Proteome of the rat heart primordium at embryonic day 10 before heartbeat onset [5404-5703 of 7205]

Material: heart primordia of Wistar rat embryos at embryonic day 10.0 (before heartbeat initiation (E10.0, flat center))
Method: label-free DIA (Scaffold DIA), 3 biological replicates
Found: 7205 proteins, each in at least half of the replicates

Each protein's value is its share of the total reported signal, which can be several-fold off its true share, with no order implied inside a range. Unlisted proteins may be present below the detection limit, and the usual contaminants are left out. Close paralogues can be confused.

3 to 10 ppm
DUF1725 domain-containing protein (A0A0G2K5L9); BRCA1-A complex subunit Abraxas 1 (ABRAXAS1) [Q5I0F1]; Acyl-CoA-binding domain-containing protein 5 (Acbd5) [A0FKI7]; Acyl-coenzyme A thioesterase 2, mitochondrial (Acot2) [O55171]; Activin receptor type-2B (Acvr2b) [P38445]; ADAM metallopeptidase domain 19 (Adam19) [D3ZPM7]; Adipose-secreted signaling protein (Adissp) [Q4KM45]; ATPase family gene 2 protein homolog B (Afg2b) [D4A2B7]; 1-acylglycerol-3-phosphate O-acyltransferase 3 (Agpat3) [G3V648]; Alsin (Als2) [P0C5Y8]; Protein AMN1 homolog (Amn1) [Q5U201]; Ankrd49 protein (Ankrd49) [B1WC29]; Anthrax toxin receptor (Antxr2) [F1LT78]; Amyloid-beta A4 precursor protein-binding family A member 3 (Apba3) [O70248].
Rho GTPase-activating protein 21 (Arhgap21) [F1LXQ7]; Rho guanine nucleotide exchange factor 11 (Arhgef11) [Q9ES67]; ADP-ribosylation factor-like protein 6-interacting protein 4 (Arl6ip4) [Q4V8I5]; Armadillo repeat-containing, X-linked 2 (Armcx2) [Q642B5]; Aryl hydrocarbon receptor nuclear translocator (Arnt) [P41739]; Ankyrin repeat and SOCS box-containing 3 (Asb3) [D3ZJN4]; ASF1 anti-silencing function 1 homolog B (S. cerevisiae) (Asf1b) [B0BN69]; Alpha-tubulin N-acetyltransferase 1 (Atat1) [Q6MG11]; Sodium/potassium-transporting ATPase subunit alpha-2 (Atp1a2) [P06686]; Renin receptor (Atp6ap2) [Q6AXS4]; Beta 3-glucosyltransferase (B3glct) [A0A0G2JUT7]; BRISC and BRCA1-A complex member 1 (Babam1) [Q5XIJ6]; Bcl-2-like protein 11 (Bcl2l11) [O88498]; Bridging integrator 3 (Bin3) [Q68FW8].
BLOC-1-related complex subunit 5 (Borcs5) [B1H257]; Breast cancer metastasis-suppressor 1 homolog (Brms1) [Q5M7T3]; Complement C8 gamma chain (C8g) [D3ZPI8]; Calcineurin-binding protein cabin-1 (Cabin1) [O88480]; Cache domain-containing 1 (Cachd1) [D4ADK4]; Guided entry of tail-anchored proteins factor CAMLG (Camlg) [Q6DGG9]; Caspase-2 (Casp2) [P55215]; Coiled-coil domain-containing protein 8 (Ccdc8) [P62521]; Centriolar coiled-coil protein 110 (Ccp110) [D4A3J9]; Chaperonin containing Tcp1, subunit 6B (Zeta 2) (Cct6b) [Q6AYJ7]; CD151 antigen (Cd151) [Q9QZA6]; CD99 antigen-like protein 2 (Cd99l2) [Q8R1R5]; Non-specific serine/threonine protein kinase (Cdc42bpg) [D3Z837]; Chromodomain Y-like protein (Cdyl) [Q6AYK9].
Cadherin EGF LAG seven-pass G-type receptor 2 (Celsr2) [Q9QYP2]; Centromere protein J (Cenpj) [D4A194]; Choline/ethanolaminephosphotransferase 1 (Cept1) [Q6AXM5]; Cilia- and flagella-associated protein 418 (Cfap418) [Q6AY71]; Coiled-coil-helix-coiled-coil-helix domain containing 1 (Predicted), isoform CRA_a (Chchd1) [B5DER5]; Capicua transcriptional repressor (Cic) [D4A853]; CLK4-associating serine/arginine rich protein (Clasrp) [Q5HZB6]; Chloride channel CLIC-like protein 1 (Clcc1) [Q9WU61]; CDC-like kinase 1 (Clk1) [D4ADG3]; Collagen, type VI, alpha 4 (Col6a4) [F1M6H4]; Ubiquinone biosynthesis protein COQ9, mitochondrial (Coq9) [Q68FT1]; Cytochrome c oxidase subunit 7A2, mitochondrial (Cox7a2) [P35171]; Crumbs cell polarity complex component 2 (Crb2) [D4A3W2]; Protein cereblon (Crbn) [Q56AP7].
Gp_dh_C domain-containing protein (D3ZEN2); DDB1- and CUL4-associated factor 11 (Dcaf11) [Q5M9G8]; L-xylulose reductase (Dcxr) [Q920P0]; DET1- and DDB1-associated protein 1 (Dda1) [D4AED2]; RNA helicase (Ddx28) [D4A7Q5]; DENN domain-containing 2A (Dennd2a) [D3ZLQ1]; Diacylglycerol kinase zeta (Dgkz) [O08560]; Dehydrogenase/reductase (SDR family) member 1 (Dhrs1) [Q6AXY8]; Dehydrogenase/reductase SDR family member 4 (Dhrs4) [Q8VID1]; DIS3-like exonuclease 1 (Dis3l) [Q5U2P0]; DnaJ homolog subfamily C member 25 (Dnajc25) [Q5BJW9]; Dymeclin (Dym) [B4F766]; E2F transcription factor 3 (E2f3) [A0A0G2K0V6]; Delta(3,5)-Delta(2,4)-dienoyl-CoA isomerase, mitochondrial (Ech1) [Q62651].
Ephrin B2 (Efnb2) [B2B9A9]; EH domain-containing protein 2 (Ehd2) [Q4V8H8]; Etoposide-induced protein 2.4 homolog (Ei24) [Q4KM77]; ELAV-like protein 2 (Elavl2) [Q8CH84]; ELAV-like protein (Elavl3) [Q76IJ9]; ER membrane protein complex subunit 3 (Emc3) [Q5U2V8]; Enhancer of polycomb homolog (Epc2) [D4ADG5]; Bifunctional epoxide hydrolase 2 (Ephx2) [P80299]; ERGIC and golgi 2 (Ergic2) [A0A0G2JYN4]; ETS variant transcription factor 6 (Etv6) [Q3KRD1]; Peptidase S1 domain-containing protein (F1LSX0); Uncharacterized protein (F1LUD3); Coagulation factor V (F5) [A0A0G2JXI1]; FAM111 trypsin-like peptidase A (Fam111a) [D4A8N0].
Family with sequence similarity 135, member A (Fam135a) [D3ZVB3]; Family with sequence similarity 49, member A (Fam49a) [B0BN65]; F-box and WD repeat domain-containing 9 (Fbxw9) [F1MAM1]; Tyrosine-protein kinase Fer (Fer) [P09760]; FHF complex subunit HOOK-interacting protein 1B (Fhip1b) [Q66H54]; Ribitol-5-phosphate transferase (Fkrp) [Q4KLJ4]; Folliculin (Flcn) [Q76JQ2]; FAD-dependent oxidoreductase domain containing 1 (Foxred1) [D3ZEH2]; FERM_C domain-containing protein (Frmd4a) [D3ZU85]; Furin (Furin) [P23377]; Alpha-(1,6)-fucosyltransferase (Fut8) [Q6EV76]; Lysosomal alpha-glucosidase (Gaa) [Q6P7A9]; Lysophospholipase D GDPD1 (Gdpd1) [Q0VGK4]; FAD-linked sulfhydryl oxidase ALR (Gfer) [Q63042].
ARF GTPase-activating protein GIT2 (Git2) [Q66H91]; Glucocorticoid-induced 1 (Glcci1) [B2RYK0]; GLI family zinc finger 3 (Gli3) [F1M9H1]; Glutaredoxin-2, mitochondrial (Glrx2) [Q6AXW1]; Glucocorticoid modulatory element-binding protein 2 (Gmeb2) [O88873]; RAB6-interacting golgin (Gorab) [B1H222]; Glycerol-3-phosphate acyltransferase 1, mitochondrial (Gpam) [P97564]; G patch domain containing 1 (Predicted), isoform CRA_a (Gpatch1) [F1LU70]; G protein-coupled receptor 89B (Gpr89b) [F1LTD0]; G protein-coupled receptor associated sorting protein 3 (Gprasp3) [Q71HP2]; G protein-coupled receptor kinase 6 (Grk6) [P97711]; Glutathione S-transferase, theta 3 (Gstt3) [D3Z8I7]; General transcription factor IIH subunit 3 (Gtf2h3) [Q561R7]; Claudin 12 (Predicted) (Gtpbp10) [D4A3U1].
E3 ubiquitin-protein ligase HACE1 (Hace1) [D3ZBM7]; HIRA-interacting protein 3 (Hirip3) [E9PSX7]; Hexokinase (Hkdc1) [M0R3X7]; Homeobox-containing 1 (Hmbox1) [D3ZER1]; Abasic site processing protein HMCES (Hmces) [Q5XIJ1]; High mobility group 20 B (Hmg20b) [D4A586]; Heat shock transcription factor 1 (Hsf1) [F1MAF1]; HIV-1 Tat interactive protein 2 (Htatip2) [A0A0G2QC15]; Iron-sulfur cluster assembly factor IBA57 (Iba57) [D4ADG2]; Intraflagellar transport protein 57 homolog (Ift57) [D4A1V1]; Insulin-like growth factor-binding protein 4 (Igfbp4) [P21744]; Integrator complex subunit 6-like (Ints6l) [A0A0G2K0J8]; Intracisternal A particle-promoted polypeptide (Ipp) [D4A1F4]; Iron-sulfur cluster assembly 2 (Isca2) [D4A4L5].
Integral membrane protein 2C (Itm2c) [Q5PQL7]; Protein jagged-1 (Jag1) [Q63722]; JmjC domain-containing protein 8 (Jmjd8) [Q6AY40]; Katanin p60 ATPase-containing subunit A-like 1 (Katnal1) [Q5XIK7]; Potassium channel tetramerisation domain containing 3 (Kctd3) [D3ZNX0]; Lysine demethylase 6B (Kdm6b) [G3V9U4]; Kinesin family member 14 (Kif14) [D3ZE01]; Plasma kallikrein (Klkb1) [P14272]; Late endosomal/lysosomal adaptor, MAPK and MTOR activator 2 (Lamtor2) [D4A465]; Lysocardiolipin acyltransferase 1 (Lclat1) [D3ZFF4]; TATA-binding protein-associated factor 2N-like (LOC103694865) [A0A0G2JWR5]; Lysophosphatidylcholine acyltransferase 4 (Lpcat4) [D3ZR52]; Volume-regulated anion channel subunit LRRC8A (Lrrc8a) [Q4V8I7]; Leucine-rich repeat neuronal 4 (Lrrn4) [F1LTX4].
Latent-transforming growth factor beta-binding protein 1 (Ltbp1) [Q00918]; Map3k3 protein (Map3k3) [B5DF98]; Mab-21 domain-containing 2 (Mb21d2) [D4ACS3]; Membrane-bound glycerophospholipid O-acyltransferase 2 (Mboat2) [Q3T1J2]; Nuclear protein MDM1 (Mdm1) [Q5PQN4]; Cofactor required for Sp1 transcriptional activation subunit 8 (Med27) [B2RZ56]; MLX-interacting protein (Mlxip) [F1M051]; GTP 3',8-cyclase (Mocs1) [D3ZVG1]; Adenylyltransferase and sulfurtransferase MOCS3 (Mocs3) [D4A8L5]; Acyltransferase (Mogat2) [B2RZ21]; MSL complex subunit 2 (Msl2) [D4A9S3]; Mitochondrial 18 kDa protein (Mtfp1) [Q5XIG9]; Protein MTO1 homolog, mitochondrial (Mto1) [F1LYH3]; Peptide chain release factor 1-like, mitochondrial (Mtrf1l) [Q4V7E5].
Methionine synthase reductase (Mtrr) [Q498R1]; Nuclear prelamin A recognition factor (Narf) [Q2YDU6]; Nuclear receptor corepressor 1 (Ncor1) [Q9WUB5]; NADPH-dependent diflavin oxidoreductase 1 (Ndor1) [D4ABT4]; NIMA-related kinase 3 (Nek3) [D3ZTD6]; Nuclear envelope integral membrane protein 1 (Nemp1) [M0R7R7]; G protein pathway suppressor 2 (Predicted) (Neurl4) [D4A198]; Neurofibromin (Nf1) [P97526]; Netrin-1 (Ntn1) [Q924Z9]; Nucleotide-binding protein-like (Nubpl) [D3ZFQ3]; Numb-like protein (Numbl) [A1L1I3]; Nuclear RNA export factor 7 (Nxf7) [Q498M8]; Out at first protein homolog (Oaf) [Q6AYE5]; Oxysterol-binding protein (Osbpl8) [A0A0G2JXN8].
tRNA N6-adenosine threonylcarbamoyltransferase, mitochondrial (Osgepl1) [Q4V7F3]; OTU domain-containing protein 5 (Otud5) [Q2YDU3]; P2R1A-PPP2R2A-interacting phosphatase regulator 1 (Pabir1) [Q6AYT4]; Poly(A)-binding protein, cytoplasmic 4-like (Pabpc4l) [D3ZGA4]; PBX homeobox 1 (Pbx1) [D3ZJI6]; p53 and DNA damage-regulated protein 1 (Pdrg1) [Q642A0]; Peroxisomal trans-2-enoyl-CoA reductase (Pecr) [Q9WVK3]; Peflin (Pef1) [Q641Z8]; E3 ubiquitin-protein ligase pellino homolog (Peli1) [B2RYE1]; GPI inositol-deacylase (Pgap1) [Q765A7]; Peptidoglycan recognition protein 2 (Pglyrp2) [M0R485]; PHD finger protein 12 (Phf12) [F1LM99]; Pleckstrin homology-like domain, family A, member 2 (Phlda2) [F1LME7]; GPI-anchor transamidase (Pigk) [Q5XIP2].
Phosphoinositide phospholipase C (Plch1) [A0A096MJW8]; DNA polymerase epsilon 4, accessory subunit (Pole4) [D3Z9P5]; Protein phosphatase 1H (Ppm1h) [Q5M821]; Protein phosphatase, Mg2+/Mn2+-dependent, 1L (Ppm1l) [M0R5V1]; E3 ubiquitin-protein ligase PPP1R11 (Ppp1r11) [Q6MFY6]; Protein phosphatase 1 regulatory subunit (Ppp1r3d) [D3ZZ26]; Neurabin-1 (Ppp1r9a) [O35867]; 5'-AMP-activated protein kinase subunit beta-1 (Prkab1) [P80386]; Serine/threonine-protein kinase D1 (Prkd1) [Q9WTQ1]; Aminoacyl-tRNA hydrolase (Ptrhd1) [D3ZBG6]; RNA ligase 1 (Q6AXM9); R3H domain-containing 1 (R3hdm1) [F1LNT3]; R3H domain-containing 2 (R3hdm2) [A0A0G2K4E8]; RAB25, member RAS oncogene family (Rab25) [B5DEP2].
Ras-related protein Rab-8A (Rab8a) [P35280]; RING-type E3 ubiquitin transferase RAD18 (Rad18) [A0JPN0]; Retinoic acid-induced 1 (Rai1) [A0A0G2K4G0]; Rap guanine nucleotide exchange factor (GEF) 6 (Predicted), isoform CRA_a (Rapgef6) [D3ZTL8]; Ras interacting protein 1 (Predicted), isoform CRA_a (Rasip1) [B5DF05]; RNA-binding motif protein 15B (Rbm15b) [D3ZHD6]; rCG_21066 [D3ZJW6]; DNA helicase (Recql4) [D4A5W5]; Regulatory factor X, 5 (Influences HLA class II expression) (Predicted) (Rfx5) [D3ZHD7]; Similar to human chromosome 9 open reading frame 78 (RGD1305178) [A0A096MJX5]; RGD1559909 [D3ZK76]; 60S ribosomal protein L27a (RGD1560633) [D3ZF07]; Ras homolog family member G (Rhog) [Q32PX6]; RPTOR-independent companion of MTOR, complex 2 (Rictor) [F1M4J0].
Ring finger protein 213 (Rnf213) [F1M0R1]; RP9, pre-mRNA-splicing factor (Rp9) [F1LYD8]; RNA polymerase II subunit B1 CTD phosphatase Rpap2 (Rpap2) [Q5I0E6]; Non-specific serine/threonine protein kinase (Rps6kc1) [A0A0G2KB60]; Reticulon-1 (Rtn1) [Q64548]; RUS family member 1 (Rusf1) [Q499P8]; Protein S100-A9 (S100a9) [P50116]; LOC691036 protein (Sbf2) [B5DEJ9]; Stearoyl-CoA desaturase 2 (Scd2) [Q6P7B9]; Syndecan-2 (Sdc2) [P34900]; SEC14-like lipid-binding 1 (Sec14l1) [D3ZKG3]; Septin-4 (Septin4) [A0A096MJN4]; Sialate O-acetylesterase (Siae) [P82450]; Sodium-dependent phosphate transporter 2 (Slc20a2) [Q63488].
Solute carrier family 2, facilitated glucose transporter member 2 (Slc2a2) [P12336]; Acetyl-coenzyme A transporter 1 (Slc33a1) [Q6AYY8]; Choline transporter-like protein 1 (Slc44a1) [Q8VII6]; SMCR8-C9orf72 complex subunit (Smcr8) [D3ZJR6]; Sphingomyelin phosphodiesterase 2 (Smpd2) [Q9ET64]; RCG35999, isoform CRA_a (Smtn) [D4ABA5]; N-lysine methyltransferase SMYD2 (Smyd2) [Q7M6Z3]; Suppressor of cytokine-signaling 6 (Socs6) [D3ZS84]; Sorbin and SH3 domain-containing protein 2 (Sorbs2) [O35413]; Sorbin and SH3 domain containing 3, isoform CRA_b (Sorbs3) [Q5XIL4]; Sortilin-related receptor (Sorl1) [P0DSP1]; Sowahc [M0R7U6]; Transcription factor SOX-11 (Sox11) [P0C1G9]; Transcription factor SOX-9 (Sox9) [F1LYL9].
Sperm-associated antigen 5 (Spag5) [E9PSL1]; Sperm antigen with calponin homology and coiled-coil domains 1 (Specc1) [A0A0G2K5D7]; RCG53912, isoform CRA_a (Sphk2) [Q6AYB2]; Spire homolog 1 (Drosophila) (Predicted), isoform CRA_b (Spire1) [D3ZEX7]; Squalene monooxygenase (Sqle) [P52020]; Slingshot protein phosphatase 1 (Ssh1) [F1LWM1]; SS nuclear autoantigen 1 (Ssna1) [B2RZ20]; Suppressor of tumorigenicity 14 protein homolog (St14) [Q9JJI7]; START domain-containing protein 3 (Stard3) [Q5U2T5]; Suppressor of fused homolog (Sufu) [Q4V8C6]; Extracellular sulfatase (Sulf2) [Q3L472]; Synaptojanin-1 (Synj1) [Q62910]; TBP-associated factor 8 (Taf8) [D3ZY89]; Potential RabGAP (Tbc1d10a) [Q587K3].
TBC1 domain family, member 22B (Tbc1d22b) [A0A0G2JWM9]; TBC1 domain family, member 32 (Tbc1d32) [D4A050]; Transcription elongation factor A N-terminal and central domain containing (Tceanc) [D4AEK4]; Transcription factor 7 like 1 (Tcf7l1) [F1M1R9]; Transforming growth factor beta-2 proprotein (Tgfb2) [Q07257]; TIAM Rac1-associated GEF 1 (Tiam1) [D3ZWV8]; RCG30218, isoform CRA_b (Tigar) [Q566D2]; Mitochondrial import inner membrane translocase subunit Tim8 A (Timm8a) [Q9WVA1]; Mitochondrial import inner membrane translocase subunit Tim9 (Timm9) [Q9WV97]; TLC domain-containing protein 1 (Tlcd1) [Q5U2T1]; Transmembrane p24-trafficking protein family member 8 (Tmed8) [M0RAT6]; Transmembrane protein 101 (Tmem101) [G3V8U1]; Transmembrane protein 245 (Tmem245) [D3ZXD8]; Transmembrane protein 41B (Tmem41b) [Q5FVN2].
Thioredoxin domain containing 13 (Tmx4) [G3V912]; Trinucleotide repeat-containing adaptor 6C (Tnrc6c) [D3ZRA6]; Tonsoku-like protein (Tonsl) [D4A615]; Two pore calcium channel protein 1 (Tpcn1) [Q9WTN5]; Tubulin polyglutamylase complex subunit 1 (Tpgs1) [D4A463]; Pseudouridylate synthase TRUB2, mitochondrial (Trub2) [Q5XFW2]; TSC22 domain family, member 2 (Tsc22d2) [D3ZDW3]; Tubulin beta chain (Tubb1) [M0R8B6]; Ubiquitin-conjugating enzyme E2 B (Ube2b) [P63149]; HECT-type E3 ubiquitin transferase (Ube3b) [M0R8Z5]; Ubiquilin-1 (Ubqln1) [Q9JJP9]; UBX domain-containing protein 2B (Ubxn2b) [P0C627]; Ubiquinol-cytochrome c reductase complex assembly factor 4 (Uqcc4) [D4ACY1]; Ubiquitin specific protease 25 (Predicted) (Usp25) [D4ACD3].
Ubiquitin-specific peptidase 40 (Usp40) [D3ZL95]; Vasohibin 1 (Vash1) [D4AE85]; Vacuolar protein sorting-associated protein 33B (Vps33b) [Q63616]; VPS37C subunit of ESCRT-I (Vps37c) [B5DFF4]; WD repeat domain-containing protein 83 (Wdr83) [Q5BLX8]; WD and tetratricopeptide repeats 1 (Wdtc1) [D4A7Z0]; HECT-type E3 ubiquitin transferase (Wwp2) [F7EYF1]; E3 ubiquitin-protein ligase XIAP (Xiap) [Q9R0I6]; Threonylcarbamoyl-AMP synthase (Yrdc) [Q499R4]; Protein archease (Zbtb8os) [M0R5Y9]; Zinc finger CCCH type-containing 3 (Zc3h3) [D3ZKY5]; rRNA N(6)-adenosine-methyltransferase ZCCHC4 (Zcchc4) [D3ZV31]; Zinc finger CCHC-type and RNA-binding motif-containing protein 1 (Zcrb1) [Q499V6]; Zinc finger, C3H1-type-containing (Zfc3h1) [A0A0G2K5R4].
Zinc finger protein 37 (Zfp37) [O88553]; Zfp385a protein (Zfp385a) [B2RYC6]; Zinc finger FYVE domain-containing protein (Zfyve9) [D3ZDC7]; Zinc finger matrin-type protein 3 (Zmat3) [O08781]; Zinc finger protein 354C (Znf354c) [Q9EPU7]; Zinc finger protein 740 (Znf740) [D4A538].